Toxoplasma gondii TGGT1_205340, ribosomal protein RPS12 [A0A125YN62]

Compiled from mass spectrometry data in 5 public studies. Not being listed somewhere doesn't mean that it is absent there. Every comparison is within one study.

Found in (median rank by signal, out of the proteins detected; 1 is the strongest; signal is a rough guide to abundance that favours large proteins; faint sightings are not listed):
• tachyzoites  rank 250 of 4400 (3 studies, 130 to 260)
• cultured cells  rank 220 of 2600 (1 study)

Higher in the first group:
• Toxoplasma gondii infection vs uninfected, in cultured human cells: quantified only in infected (n=6)